## von Willebrand factor A domain-containing protein 3B (VWA3B), Homo sapiens

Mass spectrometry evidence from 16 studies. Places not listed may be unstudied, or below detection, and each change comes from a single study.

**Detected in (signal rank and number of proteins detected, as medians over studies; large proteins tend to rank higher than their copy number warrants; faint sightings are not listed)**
* decidua: #140 of 1900 (1 study)
* testis: #370 of 2000 (1 study)
* chorionic villi: #680 of 1500 (1 study)
* hCMEC/D3 cells: #1200 of 3200 (1 study)
* MO3.13 cells: #880 of 1700 (1 study)
* urinary bladder: #940 of 1600 (1 study)
* tonsil: #1700 of 5000 (1 study)
* heart left ventricle: #1700 of 2500 (1 study)
* nasal epithelium ALI culture: #2500 of 4300 (1 study)
* bronchoalveolar lavage fluid: #2700 of 4600 (1 study)
* nasal epithelium ALI culture (Homo sapiens with Severe acute respiratory syndrome coronavirus 2): #2600 of 4300 (1 study)
* SW480 cells: #4000 of 8500 (1 study)

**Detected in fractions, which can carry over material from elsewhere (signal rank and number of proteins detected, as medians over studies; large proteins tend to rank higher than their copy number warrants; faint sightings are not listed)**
* RKO cells, culture medium: #490 of 2200 (1 study)

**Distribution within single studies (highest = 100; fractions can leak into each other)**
* A375 cells 100, SH-4 cells 78, SK-MEL-1 cells 76, G-361 cells 67, down to SK-MEL-3 cells 42

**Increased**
* human RPE1 cells arrested in G1 with palbociclib | enlarged cells vs contact-inhibited cells, both in palbociclib for 6 days | 1.4x (n=3)
* formalin-fixed paraffin-embedded testis biopsies from men with azoospermia | Sertoli cell only syndrome vs obstructive azoospermia with normal spermatogenesis | 1.9x (n=9)

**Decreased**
* laser-microdissected epithelial cells from human fallopian tube lesions and high-grade serous carcinoma | p53 signature vs FOXJ1-negative epithelium | quantified only in FOXJ1 negative (n=5)

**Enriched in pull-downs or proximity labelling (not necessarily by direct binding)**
* streptavidin pull-downs from human HEK293T (Flp-In T-REx 293) cells with tetracycline-induced expression of the biotin ligase BirA*, grown with biotin | PSMA4-BirA* pull-down vs BirA* alone | 4.8x (n=4)

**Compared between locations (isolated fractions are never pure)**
* laser-microdissected epithelial cells from human fallopian tube lesions and high-grade serous carcinoma | FOXJ1-positive vs FOXJ1-negative epithelium | 2x higher (n=25)